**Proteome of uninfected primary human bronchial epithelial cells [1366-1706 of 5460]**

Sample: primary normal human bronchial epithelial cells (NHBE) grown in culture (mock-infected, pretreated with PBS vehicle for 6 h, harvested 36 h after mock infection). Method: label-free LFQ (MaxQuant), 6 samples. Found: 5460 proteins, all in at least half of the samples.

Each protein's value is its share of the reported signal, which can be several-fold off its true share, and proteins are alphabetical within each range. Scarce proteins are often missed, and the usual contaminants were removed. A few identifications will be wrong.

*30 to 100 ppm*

| gene | protein id | description |
| --- | --- | --- |
| ABHD14B | Q96IU4 | Putative protein-lysine deacylase ABHD14B |
| ABLIM1 | O14639 | Actin-binding LIM protein 1 |
| ABRACL | Q9P1F3 | Costars family protein ABRACL |
| ACSS2 | Q9NR19 | Acetyl-coenzyme A synthetase, cytoplasmic |
| ADAM10 | O14672 | Disintegrin and metalloproteinase domain-containing protein 10 |
| ADIRF | Q15847 | Adipogenesis regulatory factor |
| ADPRS | Q9NX46 | ADP-ribosylhydrolase ARH3 |
| ADSL | P30566 | Adenylosuccinate lyase |
| ADSS2 | P30520 | Adenylosuccinate synthetase isozyme 2 |
| AFAP1L2 | Q8N4X5 | Actin filament-associated protein 1-like 2 |
| AIFM1 | O95831 | Apoptosis-inducing factor 1, mitochondrial |
| AKAP13 | Q12802 | A-kinase anchor protein 13 |
| AKR1B10 | O60218 | Aldo-keto reductase family 1 member B10 |
| ALDH16A1 | Q8IZ83 | Aldehyde dehydrogenase family 16 member A1 |
| ALDH1B1 | P30837 | Aldehyde dehydrogenase X, mitochondrial |
| ALDH2 | P05091 | Aldehyde dehydrogenase, mitochondrial |
| AP1M1 | Q9BXS5 | AP-1 complex subunit mu-1 |
| AP2M1 | Q96CW1 | AP-2 complex subunit mu |
| APPL1 | Q9UKG1 | DCC-interacting protein 13-alpha |
| APRT | P07741 | Adenine phosphoribosyltransferase |
| ARFGEF1 | Q9Y6D6 | Brefeldin A-inhibited guanine nucleotide-exchange protein 1 |
| ARHGAP17 | Q68EM7 | Rho GTPase-activating protein 17 |
| ARHGEF28 | Q8N1W1 | Rho guanine nucleotide exchange factor 28 |
| ARHGEF5 | Q12774 | Rho guanine nucleotide exchange factor 5 |
| ARMT1 | Q9H993 | Damage-control phosphatase ARMT1 |
| ARPC5L | Q9BPX5 | Actin-related protein 2/3 complex subunit 5-like protein |
| ARPP19 | P56211 | cAMP-regulated phosphoprotein 19 |
| ARSA | P15289 | Arylsulfatase A |
| ASS1 | P00966 | Argininosuccinate synthase |
| ATAD1 | Q8NBU5 | Outer mitochondrial transmembrane helix translocase |
| ATP5IF1 | Q9UII2 | ATPase inhibitor, mitochondrial |
| ATP5PD | O75947 | ATP synthase peripheral stalk subunit d, mitochondrial |
| ATP6V0D1 | P61421 | V-type proton ATPase subunit d 1 |
| ATP6V1D | Q9Y5K8 | V-type proton ATPase subunit D |
| ATP6V1F | Q16864 | V-type proton ATPase subunit F |
| BPNT1 | O95861 | 3'(2'),5'-bisphosphate nucleotidase 1 |
| BRK1 | Q8WUW1 | Protein BRICK1 |
| BTF3L4 | Q96K17 | Transcription factor BTF3 homolog 4 |
| BZW2 | Q9Y6E2 | eIF5-mimic protein 1 |
| C1QBP | Q07021 | Complement component 1 Q subcomponent-binding protein, mitochondrial |
| CAMK2D | Q13557 | Calcium/calmodulin-dependent protein kinase type II subunit delta |
| CAMSAP2 | Q08AD1 | Calmodulin-regulated spectrin-associated protein 2 |
| CARM1 | Q86X55 | Histone-arginine methyltransferase CARM1 |
| CAVIN3 | Q969G5 | Caveolae-associated protein 3 |
| CCDC6 | Q16204 | Coiled-coil domain-containing protein 6 |
| CD9 | P21926 | CD9 antigen |
| CD99 | P14209 | CD99 antigen |
| CEP170 | Q5SW79 | Centrosomal protein of 170 kDa |
| CHP1 | Q99653 | Calcineurin B homologous protein 1 |
| CLTA | P09496 | Clathrin light chain A |
| CLUH | O75153 | Clustered mitochondria protein homolog |
| CNBP | P62633 | CCHC-type zinc finger nucleic acid binding protein |
| CNP | P09543 | 2',3'-cyclic-nucleotide 3'-phosphodiesterase |
| COPS3 | Q9UNS2 | COP9 signalosome complex subunit 3 |
| COPZ1 | P61923 | Coatomer subunit zeta-1 |
| CORO7 | P57737 | Coronin-7 |
| COX6A1 | P12074 | Cytochrome c oxidase subunit 6A1, mitochondrial |
| CPD | O75976 | Carboxypeptidase D |
| CPNE1 | Q99829 | Copine-1 |
| CROCC | Q5TZA2 | Rootletin |
| CSNK2A2 | P19784 | Casein kinase II subunit alpha' |
| CSNK2B | P67870 | Casein kinase II subunit beta |
| CSPG4 | Q6UVK1 | Chondroitin sulfate proteoglycan 4 |
| CSRP2 | Q16527 | Cysteine and glycine-rich protein 2 |
| CTSA | P10619 | Lysosomal protective protein |
| CYB5A | P00167 | Cytochrome b5 |
| CYC1 | P08574 | Cytochrome c1, heme protein, mitochondrial |
| CYCS | P99999 | Cytochrome c |
| CYP2S1 | Q96SQ9 | Cytochrome P450 2S1 |
| DDR1 | Q08345 | Epithelial discoidin domain-containing receptor 1 |
| DDRGK1 | Q96HY6 | DDRGK domain-containing protein 1 |
| DDX21 | Q9NR30 | Nucleolar RNA helicase 2 |
| DHRS1 | Q96LJ7 | Dehydrogenase/reductase SDR family member 1 |
| DIS3 | Q9Y2L1 | Exosome complex exonuclease RRP44 |
| DKC1 | O60832 | H/ACA ribonucleoprotein complex subunit DKC1 |
| DMKN | Q6E0U4 | Dermokine |
| DNAJB2 | P25686 | DnaJ homolog subfamily B member 2 |
| DNAJC5 | Q9H3Z4 | DnaJ homolog subfamily C member 5 |
| DNAJC7 | Q99615 | DnaJ homolog subfamily C member 7 |
| DOCK9 | Q9BZ29 | Dedicator of cytokinesis protein 9 |
| DPP9 | Q86TI2 | Dipeptidyl peptidase 9 |
| DRG1 | Q9Y295 | Developmentally-regulated GTP-binding protein 1 |
| DTD1 | Q8TEA8 | D-aminoacyl-tRNA deacylase 1 |
| DTYMK | P23919 | Thymidylate kinase |
| DYNLRB1 | Q9NP97 | Dynein light chain roadblock-type 1 |
| EIF1/EIF1B | P41567 | Eukaryotic translation initiation factor 1 |
| EIF1AX/EIF1AY | P47813 | Eukaryotic translation initiation factor 1A, X-chromosomal |
| EIF2AK2 | P19525 | Interferon-induced, double-stranded RNA-activated protein kinase |
| EIF4A2 | Q14240 | Eukaryotic initiation factor 4A-II |
| EIF4A3 | P38919 | Eukaryotic initiation factor 4A-III |
| EMC1 | Q8N766 | ER membrane protein complex subunit 1 |
| EML2 | O95834 | Echinoderm microtubule-associated protein-like 2 |
| EML4 | Q9HC35 | Echinoderm microtubule-associated protein-like 4 |
| ENOPH1 | Q9UHY7 | Enolase-phosphatase E1 |
| EPHX1 | P07099 | Epoxide hydrolase 1 |
| ERGIC1 | Q969X5 | Endoplasmic reticulum-Golgi intermediate compartment protein 1 |
| ETF1 | P62495 | Eukaryotic peptide chain release factor subunit 1 |
| EXOC6B | Q9Y2D4 | Exocyst complex component 6B |
| EXOC7 | Q9UPT5 | Exocyst complex component 7 |
| FADS2 | O95864 | Acyl-CoA 6-desaturase |
| FAU | P62861 | Ubiquitin-like FUBI-ribosomal protein eS30 fusion protein |
| FERMT1 | Q9BQL6 | Fermitin family homolog 1 |
| FGFBP1 | Q14512 | Fibroblast growth factor-binding protein 1 |
| FILIP1L | Q4L180 | Filamin A-interacting protein 1-like |
| FTL | P02792 | Ferritin light chain |
| FUS | P35637 | RNA-binding protein FUS |
| GABARAP | O95166 | Gamma-aminobutyric acid receptor-associated protein |
| GAPVD1 | Q14C86 | GTPase-activating protein and VPS9 domain-containing protein 1 |
| GBA1 | P04062 | Lysosomal acid glucosylceramidase |
| GFUS | Q13630 | GDP-L-fucose synthase |
| GGH | Q92820 | Gamma-glutamyl hydrolase |
| GIT1 | Q9Y2X7 | ARF GTPase-activating protein GIT1 |
| GLG1 | Q92896 | Golgi apparatus protein 1 |
| GMPPB | Q9Y5P6 | Mannose-1-phosphate guanylyltransferase catalytic subunit beta |
| GMPR2 | Q9P2T1 | GMP reductase 2 |
| GNAS | P63092 | Guanine nucleotide-binding protein G(s) subunit alpha isoforms short |
| GNB2 | P62879 | Guanine nucleotide-binding protein G(I)/G(S)/G(T) subunit beta-2 |
| GNG5 | P63218 | Guanine nucleotide-binding protein G(I)/G(S)/G(O) subunit gamma-5 |
| GNPDA1 | P46926 | Glucosamine-6-phosphate deaminase 1 |
| GNS | P15586 | N-acetylglucosamine-6-sulfatase |
| GOPC | Q9HD26 | Golgi-associated PDZ and coiled-coil motif-containing protein |
| GPS1 | Q13098 | COP9 signalosome complex subunit 1 |
| GRPEL1 | Q9HAV7 | GrpE protein homolog 1, mitochondrial |
| GUK1 | Q16774 | Guanylate kinase |
| HAGH | Q16775 | Hydroxyacylglutathione hydrolase, mitochondrial |
| HDGFL2 | Q7Z4V5 | Hepatoma-derived growth factor-related protein 2 |
| HECTD1 | Q9ULT8 | E3 ubiquitin-protein ligase HECTD1 |
| HNRNPDL | O14979 | Heterogeneous nuclear ribonucleoprotein D-like |
| HNRNPH2 | P55795 | Heterogeneous nuclear ribonucleoprotein H2 |
| HPRT1 | P00492 | Hypoxanthine-guanine phosphoribosyltransferase |
| HSD17B12 | Q53GQ0 | Very-long-chain 3-oxoacyl-CoA reductase |
| HYPK | Q9NX55 | Huntingtin-interacting protein K |
| ILVBL | A1L0T0 | 2-hydroxyacyl-CoA lyase 2 |
| IPO4 | Q8TEX9 | Importin-4 |
| IRAK4 | Q9NWZ3 | Interleukin-1 receptor-associated kinase 4 |
| IRF2BP2 | Q7Z5L9 | Interferon regulatory factor 2-binding protein 2 |
| ITGA5 | P08648 | Integrin alpha-5 |
| ITGB6 | P18564 | Integrin beta-6 |
| ITPA | Q9BY32 | Inosine triphosphate pyrophosphatase |
| ITPKC | Q96DU7 | Inositol-trisphosphate 3-kinase C |
| KIAA1217 | Q5T5P2 | Sickle tail protein homolog |
| KIAA1671 | Q9BY89 | Uncharacterized protein KIAA1671 |
| KIF1C | O43896 | Kinesin-like protein KIF1C |
| KPNA3 | O00505 | Importin subunit alpha-4 |
| KRAS | P01116 | GTPase KRas |
| LACTB2 | Q53H82 | Endoribonuclease LACTB2 |
| LCN2 | P80188 | Neutrophil gelatinase-associated lipocalin |
| LLGL1 | Q15334 | Lethal(2) giant larvae protein homolog 1 |
| LNPEP | Q9UIQ6 | Leucyl-cystinyl aminopeptidase |
| LONP1 | P36776 | Lon protease homolog, mitochondrial |
| LPXN | O60711 | Leupaxin |
| LRRFIP2 | Q9Y608 | Leucine-rich repeat flightless-interacting protein 2 |
| MAGED2 | Q9UNF1 | Melanoma-associated antigen D2 |
| MAGOHB/MAGOH | Q96A72 | Protein mago nashi homolog 2 |
| MAP3K6 | O95382 | Mitogen-activated protein kinase kinase kinase 6 |
| MAP4K4 | O95819 | Mitogen-activated protein kinase kinase kinase kinase 4 |
| MAPK13 | O15264 | Mitogen-activated protein kinase 13 |
| MAPK3 | P27361 | Mitogen-activated protein kinase 3 |
| MCFD2 | Q8NI22 | Multiple coagulation factor deficiency protein 2 |
| MOB1A | Q9H8S9 | MOB kinase activator 1A |
| MTOR | P42345 | Serine/threonine-protein kinase mTOR |
| MVK | Q03426 | Mevalonate kinase |
| MYBBP1A | Q9BQG0 | Myb-binding protein 1A |
| MYCBP | Q99417 | c-Myc-binding protein |
| MYH14 | Q7Z406 | Myosin-14 |
| MYO1D | O94832 | Unconventional myosin-Id |
| MYO5A | Q9Y4I1 | Unconventional myosin-Va |
| MYO5B | Q9ULV0 | Unconventional myosin-Vb |
| NAE1 | Q13564 | NEDD8-activating enzyme E1 regulatory subunit |
| NAV1 | Q8NEY1 | Neuron navigator 1 |
| NBEAL2 | Q6ZNJ1 | Neurobeachin-like protein 2 |
| NDUFA9 | Q16795 | NADH dehydrogenase [ubiquinone] 1 alpha subcomplex subunit 9, mitochondrial |
| NDUFS3 | O75489 | NADH dehydrogenase [ubiquinone] iron-sulfur protein 3, mitochondrial |
| NDUFV1 | P49821 | NADH dehydrogenase [ubiquinone] flavoprotein 1, mitochondrial |
| NFKB1 | P19838 | Nuclear factor NF-kappa-B p105 subunit |
| NHSL3 | Q9P206 | NHS-like protein 3 |
| NOP58 | Q9Y2X3 | Nucleolar protein 58 |
| NOTCH1 | P46531 | Neurogenic locus notch homolog protein 1 |
| NPC2 | P61916 | NPC intracellular cholesterol transporter 2 |
| NRBP1 | Q9UHY1 | Nuclear receptor-binding protein |
| NUDT21 | O43809 | Cleavage and polyadenylation specificity factor subunit 5 |
| NUMB | P49757 | Protein numb homolog |
| NUP107 | P57740 | Nuclear pore complex protein Nup107 |
| NUP155 | O75694 | Nuclear pore complex protein Nup155 |
| NUP205 | Q92621 | Nuclear pore complex protein Nup205 |
| NUP54 | Q7Z3B4 | Nucleoporin p54 |
| NUP62 | P37198 | Nuclear pore glycoprotein p62 |
| OCIAD1 | Q9NX40 | OCIA domain-containing protein 1 |
| OSBPL9 | Q96SU4 | Oxysterol-binding protein-related protein 9 |
| OSTF1 | Q92882 | Osteoclast-stimulating factor 1 |
| OVCA2 | Q8WZ82 | Esterase OVCA2 |
| PAK4 | O96013 | Serine/threonine-protein kinase PAK 4 |
| PARVA | Q9NVD7 | Alpha-parvin |
| PATL1 | Q86TB9 | Protein PAT1 homolog 1 |
| PCK2 | Q16822 | Phosphoenolpyruvate carboxykinase [GTP], mitochondrial |
| PCYT1A | P49585 | Choline-phosphate cytidylyltransferase A |
| PDCD10 | Q9BUL8 | Programmed cell death protein 10 |
| PDCD4 | Q53EL6 | Programmed cell death protein 4 |
| PDCD5 | O14737 | Programmed cell death protein 5 |
| PDLIM2 | Q96JY6 | PDZ and LIM domain protein 2 |
| PDXDC1 | Q6P996 | Pyridoxal-dependent decarboxylase domain-containing protein 1 |
| PEX14 | O75381 | Peroxisomal membrane protein PEX14 |
| PFDN5 | Q99471 | Prefoldin subunit 5 |
| PGAM5 | Q96HS1 | Serine/threonine-protein phosphatase PGAM5, mitochondrial |
| PGRMC2 | O15173 | Membrane-associated progesterone receptor component 2 |
| PHLDB2 | Q86SQ0 | Pleckstrin homology-like domain family B member 2 |
| PIN1 | Q13526 | Peptidyl-prolyl cis-trans isomerase NIMA-interacting 1 |
| PLAA | Q9Y263 | Phospholipase A-2-activating protein |
| PLEKHA5 | Q9HAU0 | Pleckstrin homology domain-containing family A member 5 |
| PLEKHG3 | A1L390 | Pleckstrin homology domain-containing family G member 3 |
| PNN | Q9H307 | Pinin |
| PPM1G | O15355 | Protein phosphatase 1G |
| PPP1R2/PPP1R2B | P41236 | Protein phosphatase inhibitor 2 |
| PPP1R7 | Q15435 | Protein phosphatase 1 regulatory subunit 7 |
| PPP2R5D | Q14738 | Serine/threonine-protein phosphatase 2A 56 kDa regulatory subunit delta isoform |
| PPP6R3 | Q5H9R7 | Serine/threonine-protein phosphatase 6 regulatory subunit 3 |
| PRKAA1 | Q13131 | 5'-AMP-activated protein kinase catalytic subunit alpha-1 |
| PRKAR2A | P13861 | cAMP-dependent protein kinase type II-alpha regulatory subunit |
| PRMT1 | Q99873 | Protein arginine N-methyltransferase 1 |
| PRR14L | Q5THK1 | Protein PRR14L |
| PRRC2A | P48634 | Protein PRRC2A |
| PSAT1 | Q9Y617 | Phosphoserine aminotransferase |
| PSMA4 | P25789 | Proteasome subunit alpha type-4 |
| PSME3 | P61289 | Proteasome activator complex subunit 3 |
| PSMF1 | Q92530 | Proteasome inhibitor PI31 subunit |
| PTGR1 | Q14914 | Prostaglandin reductase 1 |
| PTK2 | Q05397 | Focal adhesion kinase 1 |
| PTMA | P06454 | Prothymosin alpha |
| PTPA | Q15257 | Serine/threonine-protein phosphatase 2A activator |
| PTPN23 | Q9H3S7 | Tyrosine-protein phosphatase non-receptor type 23 |
| PTPRK | Q15262 | Receptor-type tyrosine-protein phosphatase kappa |
| PURA | Q00577 | Transcriptional activator protein Pur-alpha |
| RAB11FIP5 | Q9BXF6 | Rab11 family-interacting protein 5 |
| RAB31 | Q13636 | Ras-related protein Rab-31 |
| RAB32 | Q13637 | Ras-related protein Rab-32 |
| RAB5C | P51148 | Ras-related protein Rab-5C |
| RAB8A | P61006 | Ras-related protein Rab-8A |
| RAB9A | P51151 | Ras-related protein Rab-9A |
| RAC2 | P15153 | Ras-related C3 botulinum toxin substrate 2 |
| RASA1 | P20936 | Ras GTPase-activating protein 1 |
| RBM4 | Q9BWF3 | RNA-binding protein 4 |
| RCN2 | Q14257 | Reticulocalbin-2 |
| RECQL | P46063 | ATP-dependent DNA helicase Q1 |
| REEP5 | Q00765 | Receptor expression-enhancing protein 5 |
| RELCH | Q9P260 | RAB11-binding protein RELCH |
| RETSAT | Q6NUM9 | All-trans-retinol 13,14-reductase |
| RHCG | Q9UBD6 | Ammonium transporter Rh type C |
| RIC8A | Q9NPQ8 | Chaperone Ric-8A |
| RNASE7 | Q9H1E1 | Ribonuclease 7 |
| ROCK1 | Q13464 | Rho-associated protein kinase 1 |
| RPL30 | P62888 | Large ribosomal subunit protein eL30 |
| RPS24 | P62847 | Small ribosomal subunit protein eS24 |
| S100P | P25815 | Protein S100-P |
| SCAMP2 | O15127 | Secretory carrier-associated membrane protein 2 |
| SCRIB | Q14160 | Protein scribble homolog |
| SCRN1 | Q12765 | Secernin-1 |
| SEC22B | O75396 | Vesicle-trafficking protein SEC22b |
| SEC24B | O95487 | Protein transport protein Sec24B |
| SEC61B | P60468 | Protein transport protein Sec61 subunit beta |
| SEC63 | Q9UGP8 | Translocation protein SEC63 homolog |
| SERPINB13 | Q9UIV8 | Serpin B13 |
| SERPINB8 | P50452 | Serpin B8 |
| SF3A2 | Q15428 | Splicing factor 3A subunit 2 |
| SF3B5 | Q9BWJ5 | Splicing factor 3B subunit 5 |
| SH3BGRL | O75368 | Adapter SH3BGRL |
| SH3BP1 | Q9Y3L3 | SH3 domain-binding protein 1 |
| SH3GL1 | Q99961 | Endophilin-A2 |
| SH3PXD2B | A1X283 | SH3 and PX domain-containing protein 2B |
| SHC1 | P29353 | SHC-transforming protein 1 |
| SHROOM2 | Q13796 | Protein Shroom2 |
| SIPA1L3 | O60292 | Signal-induced proliferation-associated 1-like protein 3 |
| SKIC8 | Q9GZS3 | Superkiller complex protein 8 |
| SLAIN2 | Q9P270 | SLAIN motif-containing protein 2 |
| SLC20A2 | Q08357 | Sodium-dependent phosphate transporter 2 |
| SLC38A2 | Q96QD8 | Sodium-coupled neutral amino acid symporter 2 |
| SLC4A7 | Q9Y6M7 | Sodium bicarbonate cotransporter 3 |
| SLC6A14 | Q9UN76 | Sodium- and chloride-dependent neutral and basic amino acid transporter B(0+) |
| SLIRP | Q9GZT3 | SRA stem-loop-interacting RNA-binding protein, mitochondrial |
| SLTM | Q9NWH9 | SAFB-like transcription modulator |
| SMARCC2 | Q8TAQ2 | SWI/SNF complex subunit SMARCC2 |
| SNRPD1 | P62314 | Small nuclear ribonucleoprotein Sm D1 |
| SNRPG/SNRPGP15 | P62308 | Small nuclear ribonucleoprotein G |
| SNX1 | Q13596 | Sorting nexin-1 |
| SPTLC1 | O15269 | Serine palmitoyltransferase 1 |
| SRP54 | P61011 | Signal recognition particle subunit SRP54 |
| SRPK1 | Q96SB4 | SRSF protein kinase 1 |
| SSH3 | Q8TE77 | Protein phosphatase Slingshot homolog 3 |
| STAM | Q92783 | Signal transducing adapter molecule 1 |
| STAMBP | O95630 | STAM-binding protein |
| STAU1 | O95793 | Double-stranded RNA-binding protein Staufen homolog 1 |
| STK10 | O94804 | Serine/threonine-protein kinase 10 |
| STRN3 | Q13033 | Striatin-3 |
| STUB1 | Q9UNE7 | E3 ubiquitin-protein ligase CHIP |
| STX12 | Q86Y82 | Syntaxin-12 |
| STX16 | O14662 | Syntaxin-16 |
| SUCLA2 | Q9P2R7 | Succinate--CoA ligase [ADP-forming] subunit beta, mitochondrial |
| SUGT1 | Q9Y2Z0 | Protein SGT1 homolog |
| SUMF2 | Q8NBJ7 | Inactive C-alpha-formylglycine-generating enzyme 2 |
| SUN1 | O94901 | SUN domain-containing protein 1 |
| SURF4 | O15260 | Surfeit locus protein 4 |
| SYNPO | Q8N3V7 | Synaptopodin |
| SYPL1 | Q16563 | Synaptophysin-like protein 1 |
| TACC2 | O95359 | Transforming acidic coiled-coil-containing protein 2 |
| TANC1 | Q9C0D5 | Protein TANC1 |
| TBL2 | Q9Y4P3 | Transducin beta-like protein 2 |
| TBRG4 | Q969Z0 | FAST kinase domain-containing protein 4 |
| TCERG1 | O14776 | Transcription elongation regulator 1 |
| TIAL1 | Q01085 | Nucleolysin TIAR |
| TINAGL1 | Q9GZM7 | Tubulointerstitial nephritis antigen-like |
| TMTC3 | Q6ZXV5 | Protein O-mannosyl-transferase TMTC3 |
| TNPO2 | O14787 | Transportin-2 |
| TOLLIP | Q9H0E2 | Toll-interacting protein |
| TOM1L2 | Q6ZVM7 | TOM1-like protein 2 |
| TP53I3 | Q53FA7 | Quinone oxidoreductase PIG3 |
| TRIP4 | Q15650 | Activating signal cointegrator 1 |
| TST | Q16762 | Thiosulfate sulfurtransferase |
| TTC1 | Q99614 | Tetratricopeptide repeat protein 1 |
| TTN | Q8WZ42 | Titin |
| TUBG1/TUBG2 | P23258 | Tubulin gamma-1 chain |
| TXLNA | P40222 | Alpha-taxilin |
| TXNDC12 | O95881 | Thioredoxin domain-containing protein 12 |
| UBA2 | Q9UBT2 | SUMO-activating enzyme subunit 2 |
| UBE2Z | Q9H832 | Ubiquitin-conjugating enzyme E2 Z |
| UBQLN2 | Q9UHD9 | Ubiquilin-2 |
| UCHL1 | P09936 | Ubiquitin carboxyl-terminal hydrolase isozyme L1 |
| UFD1 | Q92890 | Ubiquitin recognition factor in ER-associated degradation protein 1 |
| UFL1 | O94874 | E3 UFM1-protein ligase 1 |
| UNC45A | Q9H3U1 | Protein unc-45 homolog A |
| UQCRQ | O14949 | Cytochrome b-c1 complex subunit 8 |
| VAMP3 | Q15836 | Vesicle-associated membrane protein 3 |
| VBP1 | P61758 | Prefoldin subunit 3 |
| VDAC3 | Q9Y277 | Non-selective voltage-gated ion channel VDAC3 |
| VPS28 | Q9UK41 | Vacuolar protein sorting-associated protein 28 homolog |
| VPS4A | Q9UN37 | Vacuolar protein sorting-associated protein 4A |
| VWA5A | O00534 | von Willebrand factor A domain-containing protein 5A |
| WASF2 | Q9Y6W5 | Actin-binding protein WASF2 |
| WASHC2A | Q641Q2 | WASH complex subunit 2A |
| WDR44 | Q5JSH3 | WD repeat-containing protein 44 |
| XRN2 | Q9H0D6 | 5'-3' exoribonuclease 2 |
| YKT6 | O15498 | Synaptobrevin homolog YKT6 |
| ZMPSTE24 | O75844 | CAAX prenyl protease 1 homolog |